## Protein content of cultured primary mouse microglia (rows 1–354 of 2833)

Microglia were isolated from mixed glial cultures of newborn C57BL/6 mouse brain by shaking off, then grown in medium that was half astrocyte-conditioned medium and contained fetal bovine serum. These cells were the untreated controls in a study that compared how mouse and human microglia rewire their metabolism after exposure to LPS, the bacterial cell-wall component that activates the TLR4 receptor.

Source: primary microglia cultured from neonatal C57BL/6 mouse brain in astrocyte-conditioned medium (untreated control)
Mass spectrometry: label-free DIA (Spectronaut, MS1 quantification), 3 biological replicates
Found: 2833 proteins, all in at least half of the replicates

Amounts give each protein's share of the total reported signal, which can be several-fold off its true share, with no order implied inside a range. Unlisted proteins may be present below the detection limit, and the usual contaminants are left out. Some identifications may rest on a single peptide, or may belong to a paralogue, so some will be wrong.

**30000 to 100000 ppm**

| symbol | name |
| --- | --- |
| Actb/Actg1 | Actin, cytoplasmic 1 |

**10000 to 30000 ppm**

| gene | description |
| --- | --- |
| Eef1a1 | Elongation factor 1-alpha 1 |
| Hexb | Beta-hexosaminidase subunit beta |
| Vim | Vimentin |

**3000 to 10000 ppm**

| symbol | protein |
| --- | --- |
| Aldh2 | Aldehyde dehydrogenase, mitochondrial |
| Anxa5 | Annexin A5 |
| Arl8b | ADP-ribosylation factor-like protein 8B |
| Arsb | Arylsulfatase B |
| Asah1 | Acid ceramidase |
| Atp5f1a | ATP synthase F(1) complex subunit alpha, mitochondrial |
| Atp5f1b | ATP synthase F(1) complex catalytic subunit beta, mitochondrial |
| Calr | Calreticulin |
| Cd68 | Macrosialin |
| Cotl1 | Coactosin-like protein |
| Ctsb | Cathepsin B |
| Ctsd | Cathepsin D |
| Ctss | Cathepsin S |
| Ctsz | Cathepsin Z |
| Fabp5 | Fatty acid-binding protein 5 |
| Gapdh | Glyceraldehyde-3-phosphate dehydrogenase |
| Glb1 | Beta-galactosidase |
| Gns | N-acetylglucosamine-6-sulfatase |
| Gusb | Beta-glucuronidase |
| Hsp90ab1 | Heat shock protein HSP 90-beta |
| Hsp90b1 | Endoplasmin |
| Hspa8 | Heat shock cognate 71 kDa protein |
| Lcp1 | Plastin-2 |
| Ldha | L-lactate dehydrogenase A chain |
| Pdia3 | Protein disulfide-isomerase A3 |
| Pkm | Pyruvate kinase PKM |
| Pla2g15 | Lysosomal phospholipase A and acyltransferase |
| Prdx1 | Peroxiredoxin-1 |
| Rab5c | Ras-related protein Rab-5C |
| Rab7a | Ras-related protein Rab-7a |
| Rap1b | Ras-related protein Rap-1b |
| Slc25a4 | ADP/ATP translocase 1 |
| Slc25a5 | ADP/ATP translocase 2 |
| Tuba1c | Tubulin alpha-1C chain |
| Ubb/Ubc/Rps27a/… | Polyubiquitin-B |
| Vdac1 | Non-selective voltage-gated ion channel VDAC1 |
| Vdac2 | Non-selective voltage-gated ion channel VDAC2 |

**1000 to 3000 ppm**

| gene | name |
| --- | --- |
| Acaa2 | 3-ketoacyl-CoA thiolase, mitochondrial |
| Acadl | Long-chain specific acyl-CoA dehydrogenase, mitochondrial |
| Aco2 | Aconitate hydratase, mitochondrial |
| Acp2 | Lysosomal acid phosphatase |
| Actr3 | Actin-related protein 3 |
| Aldoa | Fructose-bisphosphate aldolase A |
| Anxa2 | Annexin A2 |
| Anxa3 | Annexin A3 |
| Arf3/Arf1/Arf2 | ADP-ribosylation factor 3 |
| Arl8a | ADP-ribosylation factor-like protein 8A |
| Arpc2 | Actin-related protein 2/3 complex subunit 2 |
| Arpc4 | Actin-related protein 2/3 complex subunit 4 |
| Atp5mf | ATP synthase F(0) complex subunit f, mitochondrial |
| Atp5pb | ATP synthase peripheral stalk subunit b, mitochondrial |
| Atp6v0d1 | V-type proton ATPase subunit d 1 |
| Atp6v1a | V-type proton ATPase catalytic subunit A |
| Atp6v1b2 | V-type proton ATPase subunit B, brain isoform |
| Canx | Calnexin |
| Cap1 | Adenylyl cyclase-associated protein 1 |
| Capza2 | F-actin-capping protein subunit alpha-2 |
| Capzb | F-actin-capping protein subunit beta |
| Cd36 | Platelet glycoprotein 4 |
| Cdc42 | Cell division control protein 42 homolog |
| Celsr3 | Cadherin EGF LAG seven-pass G-type receptor 3 |
| Cfl1 | Cofilin-1 |
| Ckb | Creatine kinase B-type |
| Cltc | Clathrin heavy chain 1 |
| Cndp2 | Cytosolic non-specific dipeptidase |
| Cox6c | Cytochrome c oxidase subunit 6C |
| Cs | Citrate synthase, mitochondrial |
| Ctsc | Dipeptidyl peptidase 1 |
| Cyb5a | Cytochrome b5 |
| Cyb5r3 | NADH-cytochrome b5 reductase 3 |
| Ddost | Dolichyl-diphosphooligosaccharide--protein glycosyltransferase 48 kDa subunit |
| Dhrs1 | Dehydrogenase/reductase SDR family member 1 |
| Dpysl2 | Dihydropyrimidinase-related protein 2 |
| Echs1 | Enoyl-CoA hydratase, mitochondrial |
| Eef2 | Elongation factor 2 |
| Eif4a1 | Eukaryotic initiation factor 4A-I |
| Eno1 | Alpha-enolase |
| Erp29 | Endoplasmic reticulum resident protein 29 |
| Etfb | Electron transfer flavoprotein subunit beta |
| Fth1 | Ferritin heavy chain |
| Galns | N-acetylgalactosamine-6-sulfatase |
| Ganab | Neutral alpha-glucosidase AB |
| Gdi2 | Rab GDP dissociation inhibitor beta |
| Gfap | Glial fibrillary acidic protein |
| Gla | Alpha-galactosidase A |
| Glud1 | Glutamate dehydrogenase 1, mitochondrial |
| Gnai2 | Guanine nucleotide-binding protein G(i) subunit alpha-2 |
| Gnb1 | Guanine nucleotide-binding protein G(I)/G(S)/G(T) subunit beta-1 |
| Gnb2 | Guanine nucleotide-binding protein G(I)/G(S)/G(T) subunit beta-2 |
| Got2 | Aspartate aminotransferase, mitochondrial |
| Gstm1 | Glutathione S-transferase Mu 1 |
| H1-2 | Histone H1.2 |
| H1-4 | Histone H1.4 |
| H4c1 | Histone H4 |
| Hadha | Trifunctional enzyme subunit alpha, mitochondrial |
| Hadhb | Trifunctional enzyme subunit beta, mitochondrial |
| Hcls1 | Hematopoietic lineage cell-specific protein |
| Hexa | Beta-hexosaminidase subunit alpha |
| Hnrnpa2b1 | Heterogeneous nuclear ribonucleoproteins A2/B1 |
| Hspa5 | Endoplasmic reticulum chaperone BiP |
| Hspa9 | Stress-70 protein, mitochondrial |
| Hspd1 | 60 kDa heat shock protein, mitochondrial |
| Hspe1 | 10 kDa heat shock protein, mitochondrial |
| Idh2 | Isocitrate dehydrogenase [NADP], mitochondrial |
| Lamp2 | Lysosome-associated membrane glycoprotein 2 |
| Ldhb | L-lactate dehydrogenase B chain |
| Lpcat2 | Lysophosphatidylcholine acyltransferase 2 |
| Lyz2 | Lysozyme C-2 |
| Man2b1 | Lysosomal alpha-mannosidase |
| Mapk3 | Mitogen-activated protein kinase 3 |
| Mdh1 | Malate dehydrogenase, cytoplasmic |
| Mdh2 | Malate dehydrogenase, mitochondrial |
| Msn | Moesin |
| Naga | Alpha-N-acetylgalactosaminidase |
| Nceh1 | Neutral cholesterol ester hydrolase 1 |
| Ncl | Nucleolin |
| Nme1 | Nucleoside diphosphate kinase A |
| Nme2 | Nucleoside diphosphate kinase B |
| P2rx4 | P2X purinoceptor 4 |
| P4hb | Protein disulfide-isomerase |
| Pdia6 | Protein disulfide-isomerase A6 |
| Pfn1 | Profilin-1 |
| Pgam1 | Phosphoglycerate mutase 1 |
| Pgd | 6-phosphogluconate dehydrogenase, decarboxylating |
| Pgk1 | Phosphoglycerate kinase 1 |
| Phb2 | Prohibitin-2 |
| Pld4 | 5'-3' exonuclease PLD4 |
| Plod3 | Multifunctional procollagen lysine hydroxylase and glycosyltransferase LH3 |
| Por | NADPH--cytochrome P450 reductase |
| Ppia | Peptidyl-prolyl cis-trans isomerase A |
| Ppib | Peptidyl-prolyl cis-trans isomerase B |
| Ppt1 | Palmitoyl-protein thioesterase 1 |
| Prdx5 | Peroxiredoxin-5, mitochondrial |
| Prdx6 | Peroxiredoxin-6 |
| Rab11b | Ras-related protein Rab-11B |
| Rab1a | Ras-related protein Rab-1A |
| Rac2 | Ras-related C3 botulinum toxin substrate 2 |
| Rack1 | Small ribosomal subunit protein RACK1 |
| Ran | GTP-binding nuclear protein Ran |
| Rdx | Radixin |
| Rhoc/Rhoa | Rho-related GTP-binding protein RhoC |
| Rpl13 | Large ribosomal subunit protein eL13 |
| Rpl18 | Large ribosomal subunit protein eL18 |
| Rpl6 | Large ribosomal subunit protein eL6 |
| Rpl7 | Large ribosomal subunit protein uL30 |
| Rpl7a | Large ribosomal subunit protein eL8 |
| Rpn1 | Dolichyl-diphosphooligosaccharide--protein glycosyltransferase subunit 1 |
| Rps20 | Small ribosomal subunit protein uS10 |
| Rps3 | Small ribosomal subunit protein uS3 |
| Rps4x | Small ribosomal subunit protein eS4 |
| Rps9 | Small ribosomal subunit protein uS4 |
| Rpsa | Small ribosomal subunit protein uS2 |
| Rtn3 | Reticulon-3 |
| Rtn4 | Reticulon-4 |
| Sdha | Succinate dehydrogenase [ubiquinone] flavoprotein subunit, mitochondrial |
| Sgpl1 | Sphingosine-1-phosphate lyase 1 |
| Sh3gl1 | Endophilin-A2 |
| Slc25a11 | Mitochondrial 2-oxoglutarate/malate carrier protein |
| Slc25a3 | Solute carrier family 25 member 3 |
| Sqor | Sulfide:quinone oxidoreductase, mitochondrial |
| Tkt | Transketolase |
| Tln1 | Talin-1 |
| Tmed9 | Transmembrane emp24 domain-containing protein 9 |
| Tpi1 | Triosephosphate isomerase |
| Tpm3 | Tropomyosin alpha-3 chain |
| Tpp1 | Tripeptidyl-peptidase 1 |
| Tspo | Translocator protein |
| Tubb4b | Tubulin beta-4B chain |
| Tubb5 | Tubulin beta-5 chain |
| Uqcrc1 | Cytochrome b-c1 complex subunit 1, mitochondrial |
| Vcp | Transitional endoplasmic reticulum ATPase |
| Vdac3 | Non-selective voltage-gated ion channel VDAC3 |
| Wdr1 | WD repeat-containing protein 1 |
| Ywhab | 14-3-3 protein beta/alpha |
| Ywhae | 14-3-3 protein epsilon |
| Ywhaz | 14-3-3 protein zeta/delta |

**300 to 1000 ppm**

| symbol | protein name |
| --- | --- |
| Abhd12 | Lysophosphatidylserine lipase ABHD12 |
| Acadm | Medium-chain specific acyl-CoA dehydrogenase, mitochondrial |
| Acads | Short-chain specific acyl-CoA dehydrogenase, mitochondrial |
| Acat1 | Acetyl-CoA acetyltransferase, mitochondrial |
| Acot2 | Acyl-coenzyme A thioesterase 2, mitochondrial |
| Actbl2 | Beta-actin-like protein 2 |
| Actn1 | Alpha-actinin-1 |
| Actr1b | Beta-centractin |
| Actr2 | Actin-related protein 2 |
| Ak2 | Adenylate kinase 2, mitochondrial |
| Akr1b1 | Aldo-keto reductase family 1 member B1 |
| Aldh9a1 | 4-trimethylaminobutyraldehyde dehydrogenase |
| Alox5ap | Arachidonate 5-lipoxygenase-activating protein |
| Anxa4 | Annexin A4 |
| Ap1m1 | AP-1 complex subunit mu-1 |
| Ap2b1 | AP-2 complex subunit beta |
| Arf4 | ADP-ribosylation factor 4 |
| Arhgdia | Rho GDP-dissociation inhibitor 1 |
| Arpc1b | Actin-related protein 2/3 complex subunit 1B |
| Arpc3 | Actin-related protein 2/3 complex subunit 3 |
| Arpc5 | Actin-related protein 2/3 complex subunit 5 |
| Atp1a1 | Sodium/potassium-transporting ATPase subunit alpha-1 |
| Atp2a2 | Sarcoplasmic/endoplasmic reticulum calcium ATPase 2 |
| Atp5f1c | ATP synthase F(1) complex subunit gamma, mitochondrial |
| Atp5f1d | ATP synthase F(1) complex subunit delta, mitochondrial |
| Atp5pd | ATP synthase peripheral stalk subunit d, mitochondrial |
| Atp6v1c1 | V-type proton ATPase subunit C 1 |
| Atp6v1e1 | V-type proton ATPase subunit E 1 |
| Atp6v1g1 | V-type proton ATPase subunit G 1 |
| Atp6v1h | V-type proton ATPase subunit H |
| B4galt1 | Beta-1,4-galactosyltransferase 1 |
| Blvrb | Flavin reductase (NADPH) |
| Cat | Catalase |
| Cct8 | T-complex protein 1 subunit theta |
| Cd180 | CD180 antigen |
| Clic1 | Chloride intracellular channel protein 1 |
| Coro1a | Coronin-1A |
| Coro1b | Coronin-1B |
| Coro1c | Coronin-1C |
| Cox5a | Cytochrome c oxidase subunit 5A, mitochondrial |
| Cox7c | Cytochrome c oxidase subunit 7C, mitochondrial |
| Cpq | Carboxypeptidase Q |
| Creg1 | Protein CREG1 |
| Ctsa | Lysosomal protective protein |
| Cybb | NADPH oxidase 2 |
| Ddx5 | Probable ATP-dependent RNA helicase DDX5 |
| Dld | Dihydrolipoyl dehydrogenase, mitochondrial |
| Dpp7 | Dipeptidyl peptidase 2 |
| Eef1d | Elongation factor 1-delta |
| Eef1g | Elongation factor 1-gamma |
| Esyt1 | Extended synaptotagmin-1 |
| Etfa | Electron transfer flavoprotein subunit alpha, mitochondrial |
| Fcer1g | High affinity immunoglobulin epsilon receptor subunit gamma |
| Fkbp2 | Peptidyl-prolyl cis-trans isomerase FKBP2 |
| Flna | Filamin-A |
| Flnc | Filamin-C |
| Ftl1 | Ferritin light chain 1 |
| Galc | Galactocerebrosidase |
| Gba1 | Lysosomal acid glucosylceramidase |
| Gpi | Glucose-6-phosphate isomerase |
| Gsn | Gelsolin |
| H1-5 | Histone H1.5 |
| H2-D1 | H-2 class I histocompatibility antigen, D-B alpha chain |
| Hadh | Hydroxyacyl-coenzyme A dehydrogenase, mitochondrial |
| Hgsnat | Heparan-alpha-glucosaminide N-acetyltransferase |
| Hk2 | Hexokinase-2 |
| Hmox1 | Heme oxygenase 1 |
| Hnrnpa3 | Heterogeneous nuclear ribonucleoprotein A3 |
| Hnrnpk | Heterogeneous nuclear ribonucleoprotein K |
| Hsd17b11 | Estradiol 17-beta-dehydrogenase 11 |
| Hsd17b4 | Peroxisomal multifunctional enzyme type 2 |
| Hspa4 | Heat shock 70 kDa protein 4 |
| Hyou1 | Hypoxia up-regulated protein 1 |
| Idh1 | Isocitrate dehydrogenase [NADP] cytoplasmic |
| Idh3a | Isocitrate dehydrogenase [NAD] subunit alpha, mitochondrial |
| Immt | MICOS complex subunit Mic60 |
| Iqgap1 | Ras GTPase-activating-like protein IQGAP1 |
| Iqgap2 | Ras GTPase-activating-like protein IQGAP2 |
| Itgb2 | Integrin beta-2 |
| Kctd12 | BTB/POZ domain-containing protein KCTD12 |
| Lamp1 | Lysosome-associated membrane glycoprotein 1 |
| Lipa | Lysosomal acid lipase/cholesteryl ester hydrolase |
| Lmna | Prelamin-A/C |
| Lrrc40 | Leucine-rich repeat-containing protein 40 |
| Man2b2 | Epididymis-specific alpha-mannosidase |
| Manba | Beta-mannosidase |
| Mpeg1 | Macrophage-expressed gene 1 protein |
| Mrc1 | Macrophage mannose receptor 1 |
| Mtch2 | Mitochondrial carrier homolog 2 |
| Mtco2 | Cytochrome c oxidase subunit 2 |
| Myh9 | Myosin-9 |
| Ndufa4 | Cytochrome c oxidase subunit NDUFA4 |
| Ndufa8 | NADH dehydrogenase [ubiquinone] 1 alpha subcomplex subunit 8 |
| Ndufs2 | NADH dehydrogenase [ubiquinone] iron-sulfur protein 2, mitochondrial |
| Npc1 | NPC intracellular cholesterol transporter 1 |
| Npc2 | NPC intracellular cholesterol transporter 2 |
| Ogdh | 2-oxoglutarate dehydrogenase complex component E1 |
| Oxct1 | Succinyl-CoA:3-ketoacid coenzyme A transferase 1, mitochondrial |
| Pabpc1 | Polyadenylate-binding protein 1 |
| Pdhb | Pyruvate dehydrogenase E1 component subunit beta, mitochondrial |
| Phb1 | Prohibitin 1 |
| Plbd2 | Putative phospholipase B-like 2 |
| Pld3 | 5'-3' exonuclease PLD3 |
| Plec | Plectin |
| Ppp1ca | Serine/threonine-protein phosphatase PP1-alpha catalytic subunit |
| Prdx2 | Peroxiredoxin-2 |
| Prdx3 | Thioredoxin-dependent peroxide reductase, mitochondrial |
| Prkcsh | Glucosidase 2 subunit beta |
| Prmt1 | Protein arginine N-methyltransferase 1 |
| Psap | Prosaposin |
| Psma1 | Proteasome subunit alpha type-1 |
| Psma7 | Proteasome subunit alpha type-7 |
| Psme1 | Proteasome activator complex subunit 1 |
| Ptgs1 | Prostaglandin G/H synthase 1 |
| Rab14 | Ras-related protein Rab-14 |
| Rab18 | Ras-related protein Rab-18 |
| Rab2a | Ras-related protein Rab-2A |
| Rab32 | Ras-related protein Rab-32 |
| Rab3gap2 | Rab3 GTPase-activating protein non-catalytic subunit |
| Rab5a | Ras-related protein Rab-5A |
| Rabep2 | Rab GTPase-binding effector protein 2 |
| Rap2b | Ras-related protein Rap-2b |
| Rhog | Rho-related GTP-binding protein RhoG |
| Rpl10a | Large ribosomal subunit protein uL1 |
| Rpl11 | Large ribosomal subunit protein uL5 |
| Rpl15 | Large ribosomal subunit protein eL15 |
| Rpl17 | Large ribosomal subunit protein uL22 |
| Rpl22 | Large ribosomal subunit protein eL22 |
| Rpl27 | Large ribosomal subunit protein eL27 |
| Rpl27a | Large ribosomal subunit protein uL15 |
| Rpl3 | Large ribosomal subunit protein uL3 |
| Rpl36 | Large ribosomal subunit protein eL36 |
| Rpl4 | Large ribosomal subunit protein uL4 |
| Rpl8 | Large ribosomal subunit protein uL2 |
| Rplp0 | Large ribosomal subunit protein uL10 |
| Rpn2 | Dolichyl-diphosphooligosaccharide--protein glycosyltransferase subunit 2 |
| Rps13 | Small ribosomal subunit protein uS15 |
| Rps15a | Small ribosomal subunit protein uS8 |
| Rps18 | Small ribosomal subunit protein uS13 |
| Rps19 | Small ribosomal subunit protein eS19 |
| Rps2 | Small ribosomal subunit protein uS5 |
| Rps25 | Small ribosomal subunit protein eS25 |
| Rps6 | Small ribosomal subunit protein eS6 |
| Rps7 | Small ribosomal subunit protein eS7 |
| Rrbp1 | Ribosome-binding protein 1 |
| Scpep1 | Retinoid-inducible serine carboxypeptidase |
| Sdhc | Succinate dehydrogenase cytochrome b560 subunit, mitochondrial |
| Sec11a | Signal peptidase complex catalytic subunit SEC11A |
| Serpinb6 | Serpin B6 |
| Siae | Sialate O-acetylesterase |
| Slc3a2 | Amino acid transporter heavy chain SLC3A2 |
| Snx3 | Sorting nexin-3 |
| Soat1 | Sterol O-acyltransferase 1 |
| Src | Proto-oncogene tyrosine-protein kinase Src |
| Ssr1 | Translocon-associated protein subunit alpha |
| Stom | Stomatin |
| Stt3a | Dolichyl-diphosphooligosaccharide--protein glycosyltransferase subunit STT3A |
| Sucla2 | Succinate--CoA ligase [ADP-forming] subunit beta, mitochondrial |
| Taldo1 | Transaldolase |
| Tapbp | Tapasin |
| Tbc1d20 | TBC1 domain family member 20 |
| Tm9sf3 | Transmembrane 9 superfamily member 3 |
| Tmed10 | Transmembrane emp24 domain-containing protein 10 |
| Tmem109 | Voltage-gated monoatomic cation channel TMEM109 |
| Tubb2b | Tubulin beta-2B chain |
| Tufm | Elongation factor Tu, mitochondrial |
| Txn | Thioredoxin |
| Ube2n | Ubiquitin-conjugating enzyme E2 N |
| Ugt1a7 | UDP-glucuronosyltransferase 1A7 |
| Vapb | Vesicle-associated membrane protein-associated protein B |
| Vat1 | Synaptic vesicle membrane protein VAT-1 homolog |
| Vps35 | Vacuolar protein sorting-associated protein 35 |
| Vwa8 | von Willebrand factor A domain-containing protein 8 |
| Ywhaq | 14-3-3 protein theta |

Lysosomal enzymes are prominent near the top, including beta-hexosaminidase subunit beta (Hexb, a well-known microglial marker), several cathepsins, beta-glucuronidase and the macrophage lysosomal protein Cd68, as expected for phagocytic cells. Glycolytic and mitochondrial energy enzymes such as Pkm, Gapdh, Ldha, ATP synthase subunits, citrate synthase and Mdh2 are also abundant. Cultures derived from neonatal brain can carry a small number of other glial cells.